# Lipids in hepatocyte-conditioned fructose medium before and after 24 hours on human CaSki cells

Fructose-only medium (glucose-free DMEM, 10 mM fructose, 10% dialyzed fetal bovine serum) conditioned by mouse primary hepatocytes was transferred to CaSki human cervical cancer cells for 24 hours. It was compared with the hepatocyte-conditioned medium before transfer. CaSki cells cannot readily use fructose, but they can take up lysophosphatidylcholines and reacylate them into phosphatidylcholines for their membranes.

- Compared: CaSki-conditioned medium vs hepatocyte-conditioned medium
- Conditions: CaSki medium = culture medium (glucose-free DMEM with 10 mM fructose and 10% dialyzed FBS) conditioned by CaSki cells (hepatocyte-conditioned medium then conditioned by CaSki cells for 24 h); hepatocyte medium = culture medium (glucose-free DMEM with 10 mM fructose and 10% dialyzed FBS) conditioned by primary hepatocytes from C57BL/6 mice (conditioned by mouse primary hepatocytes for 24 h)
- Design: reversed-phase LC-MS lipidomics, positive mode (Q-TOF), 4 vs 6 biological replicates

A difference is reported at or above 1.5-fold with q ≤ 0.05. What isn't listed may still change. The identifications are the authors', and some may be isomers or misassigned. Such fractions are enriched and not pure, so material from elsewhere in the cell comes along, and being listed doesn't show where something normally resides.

Of 16 compounds compared, none was higher and 4 lower in “CaSki medium” than in “hepatocyte medium”.

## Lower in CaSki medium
- LPC 18:1	10x, 4/4 agree
- LPC 18:2	2.9x, 4/4 agree

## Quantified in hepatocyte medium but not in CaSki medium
- LPC 20:4	6/6 replicates
- LPC 22:6	6/6 replicates

The lysophosphatidylcholines 18:1, 18:2, 20:4 and 22:6 were all depleted. LPC 20:4 and LPC 22:6 were no longer detected after exposure to CaSki cells, and LPC 18:1 fell about tenfold, consistent with uptake by the cancer cells. Hydrolysis in the medium could also contribute to these losses.